**rpsI, 30S ribosomal protein S9 in Rhizobium favelukesii [W6RA93]**

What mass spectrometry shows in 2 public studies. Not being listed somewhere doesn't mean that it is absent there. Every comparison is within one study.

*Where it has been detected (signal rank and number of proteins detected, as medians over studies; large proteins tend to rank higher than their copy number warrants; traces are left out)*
  cultured cells — rank 100 of 3300 (1 study)

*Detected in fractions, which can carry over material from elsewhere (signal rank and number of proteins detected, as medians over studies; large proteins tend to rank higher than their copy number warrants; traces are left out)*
  cultured cells, membranes — rank 35 of 2800 (1 study)
  cultured cells, cytosol — rank 60 of 1800 (1 study)